Chlorocebus sabaeus E3 ubiquitin-protein ligase RBX1 (RBX1)

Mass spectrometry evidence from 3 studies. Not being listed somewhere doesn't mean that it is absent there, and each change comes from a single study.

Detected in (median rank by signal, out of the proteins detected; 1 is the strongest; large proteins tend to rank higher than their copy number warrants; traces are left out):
• COS-7 cells | rank 850 of 7900 (1 study)
• Vero E6 cells | rank 2300 of 4000 (1 study)
• Vero E6 cells (Chlorocebus sabaeus with Severe acute respiratory syndrome coronavirus 2) | rank 2900 of 4300 (2 studies, 2800 to 3000)